# rLmB RNA methyltransferase, TrmH family, Rhizobium favelukesii

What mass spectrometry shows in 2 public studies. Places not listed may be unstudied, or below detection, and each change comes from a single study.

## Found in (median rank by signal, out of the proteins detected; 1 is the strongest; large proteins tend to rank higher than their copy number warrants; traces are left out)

- cultured cells [rank 1300 of 3300 (1 study)]

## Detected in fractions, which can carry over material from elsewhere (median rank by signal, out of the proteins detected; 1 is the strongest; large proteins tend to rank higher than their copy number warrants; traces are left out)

- cultured cells, cytosol [rank 510 of 1800 (1 study)]
- cultured cells, membranes [rank 660 of 2800 (1 study)]